# Protein composition of mouse P14 CD8 T cells after 24 h of antigen peptide stimulation (rows 1–520 of 6771)

Lymph node cells from P14 mice were stimulated in culture for 24 hours with the GP33-41 peptide. P14 mice carry a transgenic T cell receptor that recognises this peptide from the glycoprotein of lymphocytic choriomeningitis virus. Viable CD8-positive T cells were then purified by sorting. Antigen stimulation drives naive T cells to grow rapidly, raise protein synthesis and switch to glycolytic metabolism before they begin dividing.

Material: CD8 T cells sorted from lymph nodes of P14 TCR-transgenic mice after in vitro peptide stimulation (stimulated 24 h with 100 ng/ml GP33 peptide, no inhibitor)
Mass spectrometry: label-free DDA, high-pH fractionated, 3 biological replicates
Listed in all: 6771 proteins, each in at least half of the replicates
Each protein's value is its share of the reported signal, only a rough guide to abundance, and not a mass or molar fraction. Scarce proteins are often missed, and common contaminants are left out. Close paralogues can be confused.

rank	symbol	description	abundance (ppm)
1	Actb	Actin, cytoplasmic 1	28000
2	H4c1	Histone H4	23000
3	Hsp90ab1	Heat shock protein HSP 90-beta	20000
4	Hspa8	Heat shock cognate 71 kDa protein	17000
5	Eef1a1	Elongation factor 1-alpha 1	17000
6	Hist1h2bp	Histone H2B type 1-P	14000
7	H3c2	Histone H3.2	11000
8	Eno1	Alpha-enolase	11000
9	Gapdh	Glyceraldehyde-3-phosphate dehydrogenase	9600
10	H1-2	Histone H1.2	8800
11	Eef2	Elongation factor 2	8600
12	Ncl	Nucleolin	8100
13	Pkm	Pyruvate kinase PKM	7900
14	Ldha	L-lactate dehydrogenase A chain	7500
15	H2ac20/Hist2h2aa1	Histone H2A type 2-C	7100
16	Myh9	Myosin-9	7000
17	Hspd1	60 kDa heat shock protein, mitochondrial	6500
18	Pgk1	Phosphoglycerate kinase 1	6100
19	Cfl1	Cofilin-1	5800
20	Tuba1b	Tubulin alpha-1B chain	5600
21	Aldoa	Fructose-bisphosphate aldolase A	5300
22	Tubb5	Tubulin beta-5 chain	5200
23	Lcp1	Plastin-2	4900
24	Rps27a/Ubb/Ubc	Ubiquitin-ribosomal protein eS31 fusion protein	4800
25	Hsp90aa1	Heat shock protein HSP 90-alpha	4700
26	Npm1	Nucleophosmin	4600
27	Hnrnpa2b1	Heterogeneous nuclear ribonucleoproteins A2/B1	4100
28	Hnrnpa3	Heterogeneous nuclear ribonucleoprotein A3	3700
29	Tpi1	Triosephosphate isomerase	3700
30	Coro1a	Coronin-1A	3700
31	Hnrnpu	Heterogeneous nuclear ribonucleoprotein U	3600
32	Atp5f1b	ATP synthase F(1) complex catalytic subunit beta, mitochondrial	3600
33	Rps4x	Small ribosomal subunit protein eS4	3600
34	Rpl3	Large ribosomal subunit protein uL3	3400
35	Atp5f1a	ATP synthase F(1) complex subunit alpha, mitochondrial	3300
36	Ddx21	Nucleolar RNA helicase 2	3300
37	Rps3	Small ribosomal subunit protein uS3	3200
38	Ppia	Peptidyl-prolyl cis-trans isomerase A	3200
39	Hspa5	Endoplasmic reticulum chaperone BiP	3200
40	Eif4a1	Eukaryotic initiation factor 4A-I	3100
41	Cct8	T-complex protein 1 subunit theta	3000
42	Tkt	Transketolase	3000
43	Ddx5	Probable ATP-dependent RNA helicase DDX5	2800
44	Pdia3	Protein disulfide-isomerase A3	2800
45	Pfn1	Profilin-1	2700
46	Hmgb1	High mobility group protein B1	2700
47	Rpl4	Large ribosomal subunit protein uL4	2700
48	Hspa9	Stress-70 protein, mitochondrial	2500
49	Cct2	T-complex protein 1 subunit beta	2500
50	Rack1	Small ribosomal subunit protein RACK1	2500
51	Pgam1	Phosphoglycerate mutase 1	2500
52	Rps2	Small ribosomal subunit protein uS5	2400
53	Rplp0	Large ribosomal subunit protein uL10	2400
54	Fasn	Fatty acid synthase	2400
55	Cct3	T-complex protein 1 subunit gamma	2300
56	Vcp	Transitional endoplasmic reticulum ATPase	2300
57	Ywhaz	14-3-3 protein zeta/delta	2300
58	Ran	GTP-binding nuclear protein Ran	2300
59	Rps8	Small ribosomal subunit protein eS8	2200
60	Stip1	Stress-induced-phosphoprotein 1	2200
61	H1-3	Histone H1.3	2200
62	Tcp1	T-complex protein 1 subunit alpha	2200
63	Cct4	T-complex protein 1 subunit delta	2100
64	Eef1g	Elongation factor 1-gamma	2100
65	Mdh2	Malate dehydrogenase, mitochondrial	2100
66	Rps14	Small ribosomal subunit protein uS11	2100
67	Nme2	Nucleoside diphosphate kinase B	2100
68	H1-5	Histone H1.5	2100
69	Anxa6	Annexin A6	2100
70	Rps3a	Small ribosomal subunit protein eS1	2000
71	Msn	Moesin	2000
72	Cct5	T-complex protein 1 subunit epsilon	2000
73	Lmnb1	Lamin-B1	2000
74	Flna	Filamin-A	1900
75	Rpl7	Large ribosomal subunit protein uL30	1900
76	Cct6a	T-complex protein 1 subunit zeta	1900
77	Tln1	Talin-1	1900
78	Rpsa	Small ribosomal subunit protein uS2	1900
79	Uba1	Ubiquitin-like modifier-activating enzyme 1	1900
80	Pcbp1	Poly(rC)-binding protein 1	1900
81	Cap1	Adenylyl cyclase-associated protein 1	1900
82	Hspa4	Heat shock 70 kDa protein 4	1900
83	Mybbp1a	Myb-binding protein 1A	1800
84	Mdh1	Malate dehydrogenase, cytoplasmic	1800
85	Hnrnpk	Heterogeneous nuclear ribonucleoprotein K	1800
86	Hsp90b1	Endoplasmin	1800
87	Pa2g4	Proliferation-associated protein 2G4	1800
88	Actn1	Alpha-actinin-1	1800
89	Eif5a	Eukaryotic translation initiation factor 5A-1	1800
90	Pabpc1	Polyadenylate-binding protein 1	1700
91	Cltc	Clathrin heavy chain 1	1700
92	Rpl5	Large ribosomal subunit protein uL18	1700
93	Tpt1	Translationally-controlled tumor protein	1700
94	Hnrnpa1	Heterogeneous nuclear ribonucleoprotein A1	1600
95	Hnrnpm	Heterogeneous nuclear ribonucleoprotein M	1600
96	Rpl7a	Large ribosomal subunit protein eL8	1600
97	Macroh2a1	Core histone macro-H2A.1	1600
98	Eef1d	Elongation factor 1-delta	1600
99	Rps6	Small ribosomal subunit protein eS6	1600
100	Hnrnpl	Heterogeneous nuclear ribonucleoprotein L	1600
101	Rpl10a	Large ribosomal subunit protein uL1	1600
102	Ddx39b	Spliceosome RNA helicase Ddx39b	1600
103	Atic	Bifunctional purine biosynthesis protein ATIC	1600
104	Rps7	Small ribosomal subunit protein eS7	1600
105	Eprs1	Bifunctional glutamate/proline--tRNA ligase	1500
106	Rps19	Small ribosomal subunit protein eS19	1500
107	Impdh2	Inosine-5'-monophosphate dehydrogenase 2	1500
108	P4hb	Protein disulfide-isomerase	1500
109	Sfpq	Splicing factor, proline- and glutamine-rich	1500
110	Calr	Calreticulin	1500
111	Rpl18	Large ribosomal subunit protein eL18	1400
112	Arhgdib	Rho GDP-dissociation inhibitor 2	1400
113	Gart	Trifunctional purine biosynthetic protein adenosine-3	1400
114	Slc25a5	ADP/ATP translocase 2	1400
115	Rpl17	Large ribosomal subunit protein uL22	1400
116	Hnrnpf	Heterogeneous nuclear ribonucleoprotein F	1400
117	Syncrip	Heterogeneous nuclear ribonucleoprotein Q	1400
118	Wdr1	WD repeat-containing protein 1	1400
119	Vim	Vimentin	1400
120	Arhgdia	Rho GDP-dissociation inhibitor 1	1300
121	Rpl8	Large ribosomal subunit protein uL2	1300
122	Nop56	Nucleolar protein 56	1300
123	Rpl15	Large ribosomal subunit protein eL15	1300
124	Thy1	Thy-1 membrane glycoprotein	1300
125	Gpi	Glucose-6-phosphate isomerase	1300
126	Hnrnpab	Heterogeneous nuclear ribonucleoprotein A/B	1300
127	Snrnp200	U5 small nuclear ribonucleoprotein 200 kDa helicase	1300
128	Prdx1	Peroxiredoxin-1	1300
129	Gzmb	Granzyme B(G,H)	1300
130	Ywhae	14-3-3 protein epsilon	1300
131	Trim28	Transcription intermediary factor 1-beta	1200
132	Actr3	Actin-related protein 3	1200
133	Psme1	Proteasome activator complex subunit 1	1200
134	Nap1l1	Nucleosome assembly protein 1-like 1	1200
135	Mthfd1	C-1-tetrahydrofolate synthase, cytoplasmic	1200
136	Rpl9	Large ribosomal subunit protein uL6	1200
137	Hsph1	Heat shock protein 105 kDa	1200
138	Iqgap1	Ras GTPase-activating-like protein IQGAP1	1200
139	Cct7	T-complex protein 1 subunit eta	1200
140	Ptbp1	Polypyrimidine tract-binding protein 1	1200
141	Rps13	Small ribosomal subunit protein uS15	1200
142	Rpl27	Large ribosomal subunit protein eL27	1200
143	Ybx1	Y-box-binding protein 1	1200
144	Actn4	Alpha-actinin-4	1200
145	Ipo5	Importin-5	1200
146	Naca	Nascent polypeptide-associated complex subunit alpha, muscle-specific form	1100
147	Rpl10/Rpl10l	Large ribosomal subunit protein uL16	1100
148	Rpl6	Large ribosomal subunit protein eL6	1100
149	Rps20	Small ribosomal subunit protein uS10	1100
150	Cad	Multifunctional protein CAD	1100
151	Eftud2	116 kDa U5 small nuclear ribonucleoprotein component	1100
152	Eef1b	Elongation factor 1-beta	1100
153	Hnrnpd	Heterogeneous nuclear ribonucleoprotein D0	1100
154	Pfkp	ATP-dependent 6-phosphofructokinase, platelet type	1100
155	Aco2	Aconitate hydratase, mitochondrial	1100
156	Eif2s3x	Eukaryotic translation initiation factor 2 subunit 3, X-linked	1100
157	Rps11	Small ribosomal subunit protein uS17	1100
158	Phgdh	D-3-phosphoglycerate dehydrogenase	1100
159	Ptprc	Receptor-type tyrosine-protein phosphatase C	1100
160	Rpl13	Large ribosomal subunit protein eL13	1100
161	Txn	Thioredoxin	1100
162	Rps25	Small ribosomal subunit protein eS25	1100
163	Ddx3x/D1Pas1	ATP-dependent RNA helicase DDX3X	1100
164	Arpc1b	Actin-related protein 2/3 complex subunit 1B	1100
165	H1-1	Histone H1.1	1100
166	Psma5	Proteasome subunit alpha type-5	1100
167	Prpf8	Pre-mRNA-processing-splicing factor 8	1100
168	Cbx3	Chromobox protein homolog 3	1100
169	Eif3a	Eukaryotic translation initiation factor 3 subunit A	1100
170	Nsun2	RNA cytosine C(5)-methyltransferase NSUN2	1100
171	Serbp1	SERPINE1 mRNA-binding protein 1	1100
172	Rps17	Small ribosomal subunit protein eS17	1100
173	Rbbp7	Histone-binding protein RBBP7	1100
174	Ahcy	Adenosylhomocysteinase	1100
175	Phb1	Prohibitin 1	1100
176	Ppa1	Inorganic pyrophosphatase	1000
177	Rps16	Small ribosomal subunit protein uS9	1000
178	Snd1	Staphylococcal nuclease domain-containing protein 1	1000
179	Fbl	rRNA 2'-O-methyltransferase fibrillarin	1000
180	Shmt2	Serine hydroxymethyltransferase, mitochondrial	1000
181	Gdi2	Rab GDP dissociation inhibitor beta	1000
182	Mcm3	DNA replication licensing factor MCM3	1000
183	Kpnb1	Importin subunit beta-1	1000
184	Cotl1	Coactosin-like protein	1000
185	Ptpn6	Tyrosine-protein phosphatase non-receptor type 6	990
186	Mthfd1l	Monofunctional C1-tetrahydrofolate synthase, mitochondrial	990
187	Tpm3	Tropomyosin alpha-3 chain	980
188	Atp1a1	Sodium/potassium-transporting ATPase subunit alpha-1	980
189	Prmt1	Protein arginine N-methyltransferase 1	980
190	Hnrnpc	Heterogeneous nuclear ribonucleoproteins C1/C2	970
191	Ppp1ca	Serine/threonine-protein phosphatase PP1-alpha catalytic subunit	950
192	Rsl1d1	Ribosomal L1 domain-containing protein 1	950
193	H1-4	Histone H1.4	930
194	Rpl31	Large ribosomal subunit protein eL31	930
195	Rpl19	Large ribosomal subunit protein eL19	930
196	Dync1h1	Cytoplasmic dynein 1 heavy chain 1	900
197	Rpl14	Large ribosomal subunit protein eL14	900
198	Tufm	Elongation factor Tu, mitochondrial	900
199	Got2	Aspartate aminotransferase, mitochondrial	900
200	Rpl27a	Large ribosomal subunit protein uL15	890
201	Gimap4	GTPase IMAP family member 4	880
202	Mcm4	DNA replication licensing factor MCM4	880
203	Actbl2	Beta-actin-like protein 2	880
204	Anp32a	Acidic leucine-rich nuclear phosphoprotein 32 family member A	870
205	Samhd1	Deoxynucleoside triphosphate triphosphohydrolase SAMHD1	870
206	Paics	Bifunctional phosphoribosylaminoimidazole carboxylase/phosphoribosylaminoimidazole succinocarboxamide synthetase	870
207	Kars1	Lysine--tRNA ligase	870
208	Serpinb9	Leukocyte elastase inhibitor	860
209	Eif4g1	Eukaryotic translation initiation factor 4 gamma 1	860
210	Rpl23a	Large ribosomal subunit protein uL23	850
211	Tfrc	Transferrin receptor protein 1	850
212	Arpc2	Actin-related protein 2/3 complex subunit 2	840
213	Nop58	Nucleolar protein 58	830
214	H2bc18	Histone H2B type 2-B	830
215	Mcm6	DNA replication licensing factor MCM6	830
216	Dhx15	ATP-dependent RNA helicase DHX15	830
217	Fkbp4	Peptidyl-prolyl cis-trans isomerase FKBP4	820
218	Sf3b1	Splicing factor 3B subunit 1	820
219	Eif3i	Eukaryotic translation initiation factor 3 subunit I	820
220	Pcna	Proliferating cell nuclear antigen	810
221	Rps9	Small ribosomal subunit protein uS4	810
222	Mat2a	S-adenosylmethionine synthase isoform type-2	800
223	Nme1	Nucleoside diphosphate kinase A	790
224	Rpn1	Dolichyl-diphosphooligosaccharide--protein glycosyltransferase subunit 1	790
225	G3bp1	Ras GTPase-activating protein-binding protein 1	790
226	Chd4	Chromodomain-helicase-DNA-binding protein 4	790
227	Sf3b3	Splicing factor 3B subunit 3	790
228	Vars1	Valine--tRNA ligase	790
229	Lta4h	Leukotriene A-4 hydrolase	790
230	Ruvbl1	RuvB-like 1	790
231	Rcc2	Protein RCC2	790
232	Sptbn1	Spectrin beta chain, non-erythrocytic 1	780
233	Rap1b	Ras-related protein Rap-1b	780
234	Mcm7	DNA replication licensing factor MCM7	770
235	Tpr	Nucleoprotein TPR	770
236	Rps21	Small ribosomal subunit protein eS21	770
237	Phb2	Prohibitin-2	770
238	Eif3l	Eukaryotic translation initiation factor 3 subunit L	770
239	Rpl22	Large ribosomal subunit protein eL22	770
240	Rpl32	Large ribosomal subunit protein eL32	770
241	Vdac1	Non-selective voltage-gated ion channel VDAC1	760
242	Rpl11	Large ribosomal subunit protein uL5	760
243	Tardbp	TAR DNA-binding protein 43	760
244	Ywhah	14-3-3 protein eta	750
245	Ddx1	ATP-dependent RNA helicase DDX1	750
246	Rps27l	Small ribosomal subunit protein eS27-like	750
247	Hmgb2	High mobility group protein B2	750
248	Sptan1	Spectrin alpha chain, non-erythrocytic 1	750
249	Rbm3	RNA-binding protein 3	740
250	Hnrnpa0	Heterogeneous nuclear ribonucleoprotein A0	740
251	Ywhag	14-3-3 protein gamma	730
252	Rpl13a	Large ribosomal subunit protein uL13	730
253	Dnmt1	DNA (cytosine-5)-methyltransferase 1	730
254	H2az2/H2az1	Histone H2A.V	720
255	Rps5	Small ribosomal subunit protein uS7	720
256	Capza1	F-actin-capping protein subunit alpha-1	720
257	Actr2	Actin-related protein 2	720
258	Ruvbl2	RuvB-like 2	720
259	Uqcrc1	Cytochrome b-c1 complex subunit 1, mitochondrial	720
260	Rrm1	Ribonucleoside-diphosphate reductase large subunit	720
261	Srm	Spermidine synthase	720
262	Supt16h	FACT complex subunit SPT16	710
263	Ptges3	Prostaglandin E synthase 3	710
264	Rpl23	Large ribosomal subunit protein uL14	710
265	U2af2	Splicing factor U2AF 65 kDa subunit	710
266	Pdcd11	Protein RRP5 homolog	710
267	Rps12	Small ribosomal subunit protein eS12	710
268	Sf3a1	Splicing factor 3A subunit 1	710
269	Eif3b	Eukaryotic translation initiation factor 3 subunit B	710
270	Psma1	Proteasome subunit alpha type-1	700
271	Psmb1	Proteasome subunit beta type-1	700
272	Hk2	Hexokinase-2	700
273	Ppp2r1a	Serine/threonine-protein phosphatase 2A 65 kDa regulatory subunit A alpha isoform	700
274	Ranbp2	E3 SUMO-protein ligase RanBP2	700
275	Nfkb1	Nuclear factor NF-kappa-B p105 subunit	700
276	Iars1	Isoleucine--tRNA ligase, cytoplasmic	700
277	Canx	Calnexin	700
278	Rps24	Small ribosomal subunit protein eS24	700
279	Matr3	Matrin-3	700
280	Etf1	Eukaryotic peptide chain release factor subunit 1	690
281	Rpl30	Large ribosomal subunit protein eL30	690
282	Pfas	Phosphoribosylformylglycinamidine synthase	690
283	Dars1	Aspartate--tRNA ligase, cytoplasmic	690
284	Nono	Non-POU domain-containing octamer-binding protein	680
285	Irf4	Interferon regulatory factor 4	680
286	Rac2	Ras-related C3 botulinum toxin substrate 2	680
287	Psma7	Proteasome subunit alpha type-7	680
288	Adss2	Adenylosuccinate synthetase isozyme 2	680
289	Dhx9	ATP-dependent RNA helicase A	670
290	Rps15a	Small ribosomal subunit protein uS8	670
291	Rars1	Arginine--tRNA ligase, cytoplasmic	670
292	Psmc1	26S proteasome regulatory subunit 4	670
293	Stat1	Signal transducer and activator of transcription 1	660
294	Lars1	Leucine--tRNA ligase, cytoplasmic	660
295	Sub1	Activated RNA polymerase II transcriptional coactivator p15	660
296	Capzb	F-actin-capping protein subunit beta	660
297	Strap	Serine-threonine kinase receptor-associated protein	660
298	Pebp1	Phosphatidylethanolamine-binding protein 1	650
299	Septin11	Septin-11	650
300	Cand1	Cullin-associated NEDD8-dissociated protein 1	650
301	Btf3	Transcription factor BTF3	650
302	Pdia6	Protein disulfide-isomerase A6	640
303	Slc25a3	Solute carrier family 25 member 3	640
304	Acly	ATP-citrate synthase	640
305	Prpf19	Pre-mRNA-processing factor 19	630
306	Ssb	Lupus La protein homolog	630
307	Numa1	Nuclear mitotic apparatus protein 1	630
308	Srsf3	Serine/arginine-rich splicing factor 3	630
309	Top2b	DNA topoisomerase 2-beta	630
310	Srrm2	Serine/arginine repetitive matrix protein 2	630
311	Mki67	Proliferation marker protein Ki-67	620
312	Ppid	Peptidyl-prolyl cis-trans isomerase D	620
313	Pdia4	Protein disulfide-isomerase A4	620
314	Psat1	Phosphoserine aminotransferase	620
315	Csnk2a1	Casein kinase II subunit alpha	620
316	Eif3c	Eukaryotic translation initiation factor 3 subunit C	620
317	Uqcrc2	Cytochrome b-c1 complex subunit 2, mitochondrial	620
318	Akr1b1	Aldo-keto reductase family 1 member B1	620
319	Ezr	Ezrin	610
320	Rps18	Small ribosomal subunit protein uS13	610
321	Set	Protein SET	610
322	Idi1	Isopentenyl-diphosphate Delta-isomerase 1	610
323	Psmc2	26S proteasome regulatory subunit 7	610
324	Dpysl2	Dihydropyrimidinase-related protein 2	600
325	Ywhaq	14-3-3 protein theta	600
326	Eif3d	Eukaryotic translation initiation factor 3 subunit D	600
327	Tubb4b	Tubulin beta-4B chain	600
328	Top2a	DNA topoisomerase 2-alpha	600
329	Xpo1	Exportin-1	590
330	Lrpprc	Leucine-rich PPR motif-containing protein, mitochondrial	590
331	Abce1	ATP-binding cassette sub-family E member 1	590
332	Rpl26	Large ribosomal subunit protein uL24	590
333	Tcof1	Treacle protein	590
334	Pgd	6-phosphogluconate dehydrogenase, decarboxylating	590
335	Psmc3	26S proteasome regulatory subunit 6A	590
336	Psma6	Proteasome subunit alpha type-6	590
337	Myl6	Myosin light polypeptide 6	590
338	Sdha	Succinate dehydrogenase [ubiquinone] flavoprotein subunit, mitochondrial	590
339	Hspe1	10 kDa heat shock protein, mitochondrial	590
340	Rpl24	Large ribosomal subunit protein eL24	580
341	Eif2s1	Eukaryotic translation initiation factor 2 subunit 1	580
342	Nasp	Nuclear autoantigenic sperm protein	580
343	Mtap	S-methyl-5'-thioadenosine phosphorylase	570
344	Dkc1	H/ACA ribonucleoprotein complex subunit DKC1	570
345	Elavl1	ELAV-like protein 1	570
346	Cacybp	Calcyclin-binding protein	570
347	Septin7	Septin-7	570
348	Mcm2	DNA replication licensing factor MCM2	570
349	Rps23	Small ribosomal subunit protein uS12	570
350	Uhrf1	E3 ubiquitin-protein ligase UHRF1	570
351	Khsrp	Far upstream element-binding protein 2	560
352	Apex1	DNA repair nuclease/redox regulator APEX1	560
353	Rpl21	Large ribosomal subunit protein eL21	560
354	Mcm5	DNA replication licensing factor MCM5	560
355	Psmd11	26S proteasome non-ATPase regulatory subunit 11	560
356	Arf1/Arf3	ADP-ribosylation factor 1	550
357	Aars1	Alanine--tRNA ligase, cytoplasmic	550
358	Rps10	Small ribosomal subunit protein eS10	550
359	Rpl28	Large ribosomal subunit protein eL28	550
360	Cndp2	Cytosolic non-specific dipeptidase	550
361	Fkbp3	Peptidyl-prolyl cis-trans isomerase FKBP3	550
362	Hnrnpul2	Heterogeneous nuclear ribonucleoprotein U-like protein 2	540
363	Psmd2	26S proteasome non-ATPase regulatory subunit 2	540
364	Rps26	Small ribosomal subunit protein eS26	540
365	Gcn1	Stalled ribosome sensor GCN1	540
366	Rpl35	Large ribosomal subunit protein uL29	540
367	Glud1	Glutamate dehydrogenase 1, mitochondrial	530
368	Adh5	Alcohol dehydrogenase class-3	530
369	Tmpo	Lamina-associated polypeptide 2, isoforms alpha/zeta	530
370	St13	Hsc70-interacting protein	530
371	Pcbp2	Poly(rC)-binding protein 2	530
372	Zap70	Tyrosine-protein kinase ZAP-70	530
373	Gmps	GMP synthase [glutamine-hydrolyzing]	530
374	Vdac2	Non-selective voltage-gated ion channel VDAC2	530
375	Ssrp1	FACT complex subunit SSRP1	530
376	Trap1	Heat shock protein 75 kDa, mitochondrial	530
377	Rtcb	RNA-splicing ligase RtcB homolog	530
378	Prep	Prolyl endopeptidase	520
379	Ppib	Peptidyl-prolyl cis-trans isomerase B	520
380	Rpl34	Large ribosomal subunit protein eL34	520
381	Pdcd6ip	Programmed cell death 6-interacting protein	520
382	Alyref	THO complex subunit 4	520
383	Prdx6	Peroxiredoxin-6	520
384	Mars1	Methionine--tRNA ligase, cytoplasmic	520
385	Clic1	Chloride intracellular channel protein 1	520
386	Copa	Coatomer subunit alpha	520
387	Nudc	Nuclear migration protein nudC	510
388	H2-D1	H-2 class I histocompatibility antigen, D-B alpha chain	510
389	Caprin1	Caprin-1	510
390	Sugt1	Protein SGT1 homolog	510
391	Sf3b2	Splicing factor 3B subunit 2	510
392	Immt	MICOS complex subunit Mic60	510
393	Adsl	Adenylosuccinate lyase	500
394	Fubp1	Far upstream element-binding protein 1	500
395	Eif3m	Eukaryotic translation initiation factor 3 subunit M	500
396	Hdlbp	Vigilin	500
397	Hk1	Hexokinase-1	500
398	Eif3e	Eukaryotic translation initiation factor 3 subunit E	500
399	Stat3	Signal transducer and activator of transcription 3	490
400	Eif2s2	Eukaryotic translation initiation factor 2 subunit 2	490
401	Larp1	La-related protein 1	490
402	Hadha	Trifunctional enzyme subunit alpha, mitochondrial	490
403	Hmgcs1	Hydroxymethylglutaryl-CoA synthase, cytoplasmic	490
404	Smc1a	Structural maintenance of chromosomes protein 1A	490
405	Hprt1	Hypoxanthine-guanine phosphoribosyltransferase	480
406	Psma4	Proteasome subunit alpha type-4	480
407	Sh3kbp1	SH3 domain-containing kinase-binding protein 1	480
408	Esyt1	Extended synaptotagmin-1	480
409	Rpl12	Large ribosomal subunit protein uL11	480
410	Pak2	Serine/threonine-protein kinase PAK 2	480
411	Psmd12	26S proteasome non-ATPase regulatory subunit 12	480
412	Cdc37	Hsp90 co-chaperone Cdc37	480
413	Ahnak	AHNAK nucleoprotein	480
414	C1qbp	Complement component 1 Q subcomponent-binding protein, mitochondrial	470
415	Rangap1	Ran GTPase-activating protein 1	470
416	Flnb	Filamin-B	470
417	Elmo1	Engulfment and cell motility protein 1	470
418	Septin1	Septin-1	470
419	Plec	Plectin	470
420	Psmd1	26S proteasome non-ATPase regulatory subunit 1	470
421	Heatr1	HEAT repeat-containing protein 1	460
422	Ganab	Neutral alpha-glucosidase AB	450
423	Rpl18a	Large ribosomal subunit protein eL20	450
424	Cs	Citrate synthase, mitochondrial	450
425	Snrpd2	Small nuclear ribonucleoprotein Sm D2	450
426	Upf1	Regulator of nonsense transcripts 1	450
427	Park7	Parkinson disease protein 7 homolog	450
428	Ogdh	2-oxoglutarate dehydrogenase complex component E1	450
429	Hyou1	Hypoxia up-regulated protein 1	450
430	Hnrnpdl	Heterogeneous nuclear ribonucleoprotein D-like	450
431	Srsf7	Serine/arginine-rich splicing factor 7	450
432	H2-K1	H-2 class I histocompatibility antigen, K-B alpha chain	450
433	Shmt1	Serine hydroxymethyltransferase, cytosolic	450
434	Nup210	Nuclear pore membrane glycoprotein 210	440
435	Cse1l	Exportin-2	440
436	Anxa2	Annexin A2	440
437	Taldo1	Transaldolase	440
438	Hdgf	Hepatoma-derived growth factor	440
439	Nup98	Nuclear pore complex protein Nup98-Nup96	440
440	Rbbp4	Histone-binding protein RBBP4	440
441	Mtrex	Exosome RNA helicase MTR4	430
442	Nop2	28S rRNA (cytosine-C(5))-methyltransferase	430
443	Cdc42	Cell division control protein 42 homolog	430
444	Myo1g	Unconventional myosin-Ig	430
445	Anp32b	Acidic leucine-rich nuclear phosphoprotein 32 family member B	430
446	Sars1	Serine--tRNA ligase, cytoplasmic	430
447	Got1	Aspartate aminotransferase, cytoplasmic	430
448	Taf15	TAF15 RNA polymerase II, TATA box binding protein (TBP)-associated factor	430
449	Smarca5	SWI/SNF-related matrix-associated actin-dependent regulator of chromatin subfamily A member 5	420
450	Hcls1	Hematopoietic lineage cell-specific protein	420
451	Eif5b	Eukaryotic translation initiation factor 5B	420
452	Wars1	Tryptophan--tRNA ligase, cytoplasmic	420
453	Ehd1	EH domain-containing protein 1	420
454	Rhog	Rho-related GTP-binding protein RhoG	420
455	Hars1	Histidine--tRNA ligase, cytoplasmic	420
456	Csde1	Cold shock domain-containing protein E1	420
457	Ddb1	DNA damage-binding protein 1	420
458	Lbr	Delta(14)-sterol reductase LBR	420
459	Nampt	Nicotinamide phosphoribosyltransferase	420
460	Cdc5l	Cell division cycle 5-like protein	420
461	Dock2	Dedicator of cytokinesis protein 2	410
462	Umps	Uridine 5'-monophosphate synthase	410
463	Copb1	Coatomer subunit beta	410
464	Farsb	Phenylalanine--tRNA ligase beta subunit	410
465	Pdlim1	PDZ and LIM domain protein 1	410
466	Utp20	Small subunit processome component 20 homolog	410
467	Slc3a2	Amino acid transporter heavy chain SLC3A2	410
468	Cdv3	Protein CDV3	410
469	Eif4h	Eukaryotic translation initiation factor 4H	410
470	Eif3j1/Eif3j2	Eukaryotic translation initiation factor 3 subunit J-A	410
471	Copg1	Coatomer subunit gamma-1	410
472	Cyrib	CYFIP-related Rac1 interactor B	400
473	Fdps	Farnesyl pyrophosphate synthase	400
474	Hdac1	Histone deacetylase 1	400
475	Ddx18	ATP-dependent RNA helicase DDX18	390
476	Macf1	Microtubule-actin cross-linking factor 1, isoforms 1/2/3/4	390
477	Pitrm1	Presequence protease, mitochondrial	390
478	Top1	DNA topoisomerase 1	390
479	Nolc1	Nucleolar and coiled-body phosphoprotein 1	390
480	Rab7a	Ras-related protein Rab-7a	390
481	Rpn2	Dolichyl-diphosphooligosaccharide--protein glycosyltransferase subunit 2	390
482	Septin9	Septin-9	390
483	Puf60	Poly(U)-binding-splicing factor PUF60	390
484	Fabp5	Fatty acid-binding protein 5	390
485	Psma3	Proteasome subunit alpha type-3	390
486	Mta2	Metastasis-associated protein MTA2	380
487	Api5	Apoptosis inhibitor 5	380
488	Snrpd1	Small nuclear ribonucleoprotein Sm D1	380
489	Thrap3	Thyroid hormone receptor-associated protein 3	380
490	Dnaja1	DnaJ homolog subfamily A member 1	380
491	Fh	Fumarate hydratase, mitochondrial	380
492	Ybx3	Y-box-binding protein 3	380
493	Dut	Deoxyuridine 5'-triphosphate nucleotidohydrolase	380
494	Itgb2	Integrin beta-2	380
495	Rps28	Small ribosomal subunit protein eS28	380
496	Nars1	Asparagine--tRNA ligase, cytoplasmic	380
497	Dnaja2	DnaJ homolog subfamily A member 2	380
498	Smc3	Structural maintenance of chromosomes protein 3	370
499	Fermt3	Fermitin family homolog 3	370
500	Eif3h	Eukaryotic translation initiation factor 3 subunit H	370
501	Mthfd2	Bifunctional methylenetetrahydrofolate dehydrogenase/cyclohydrolase, mitochondrial	370
502	Eif3g	Eukaryotic translation initiation factor 3 subunit G	370
503	Nsfl1c	NSFL1 cofactor p47	370
504	Psmd3	26S proteasome non-ATPase regulatory subunit 3	370
505	Ywhab	14-3-3 protein beta/alpha	370
506	Nup205	Nucleoporin 205	370
507	Nans	N-acetylneuraminate-9-phosphate synthase	370
508	Txnl1	Thioredoxin-like protein 1	370
509	Psmb4	Proteasome subunit beta type-4	370
510	Psmc6	26S proteasome regulatory subunit 10B	370
511	Ipo7	Importin-7	370
512	Uba2	SUMO-activating enzyme subunit 2	360
513	Abcf2	ATP-binding cassette sub-family F member 2	360
514	Eif4b	Eukaryotic translation initiation factor 4B	360
515	Psmc5	26S proteasome regulatory subunit 8	360
516	Rrp12	RRP12-like protein	360
517	Tpm4	Tropomyosin alpha-4 chain	360
518	Ahsa1	Activator of 90 kDa heat shock protein ATPase homolog 1	360
519	Psmc4	26S proteasome regulatory subunit 6B	360
520	Nup93	Nuclear pore complex protein Nup93	360

Glycolytic enzymes are prominent near the top: enolase 1, GAPDH, pyruvate kinase, lactate dehydrogenase A, phosphoglycerate kinase 1, aldolase A and triosephosphate isomerase. They sit alongside HSP90 and HSC70 chaperones, elongation factors, nucleolin, nucleophosmin and ribosomal proteins. Together these reflect the biosynthetic and glycolytic programme of growing, antigen-activated T cells.